**Pcdha6 (Cadherin-related neuronal receptor 6) in Rattus norvegicus**

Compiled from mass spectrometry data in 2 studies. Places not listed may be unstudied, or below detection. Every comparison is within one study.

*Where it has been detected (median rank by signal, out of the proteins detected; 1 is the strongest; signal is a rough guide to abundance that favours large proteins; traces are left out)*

- INS-1E cells	no. 2900 of 10000 (1 study)

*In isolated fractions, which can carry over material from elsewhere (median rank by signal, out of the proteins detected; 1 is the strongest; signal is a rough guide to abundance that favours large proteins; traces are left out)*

- INS-1E cells, membranes	no. 1400 of 9300 (1 study)
- INS-1E cells, nucleus	no. 1900 of 9300 (1 study)

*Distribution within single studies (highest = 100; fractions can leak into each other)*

- fractions of INS-1E cells: membranes 100, nucleus 79, whole 40

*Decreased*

- rat INS-1E insulinoma cells; thapsigargin 200 nM (16 h) vs untreated: 2.2× (n=2)
- rat INS-1E insulinoma cells; thapsigargin 200 nM (24 h) vs untreated: 2× (n=2)

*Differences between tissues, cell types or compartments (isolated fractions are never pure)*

- Rattus norvegicus INS-1E cells; membrane fraction vs total lysate: 2.1× higher (n=3)
- Rattus norvegicus INS-1E cells; nucleus vs total lysate: 1.9× higher (n=3)